== Zinc finger protein 787 (Zfp787), Rattus norvegicus ==

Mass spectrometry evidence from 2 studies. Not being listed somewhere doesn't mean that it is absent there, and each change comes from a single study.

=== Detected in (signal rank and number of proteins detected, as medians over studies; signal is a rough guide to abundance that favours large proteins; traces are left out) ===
INS-1E cells; rank 2700 of 10000 (1 study)
neurointermediate lobe of pituitary; rank 4900 of 7800 (1 study)

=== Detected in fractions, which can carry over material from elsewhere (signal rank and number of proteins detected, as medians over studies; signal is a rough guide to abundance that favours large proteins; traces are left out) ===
INS-1E cells, nucleus; rank 1500 of 9300 (1 study)
INS-1E cells, membranes; rank 2200 of 9300 (1 study)

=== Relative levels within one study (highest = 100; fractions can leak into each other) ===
fractions of INS-1E cells: nucleus 100, membranes 46, whole 35, cytoplasm 21

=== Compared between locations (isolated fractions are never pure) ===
Rattus norvegicus INS-1E cells | cytoplasm vs total lysate | 2.4-fold lower (n=3)
Rattus norvegicus INS-1E cells | nucleus vs total lysate | 2.7-fold higher (n=3)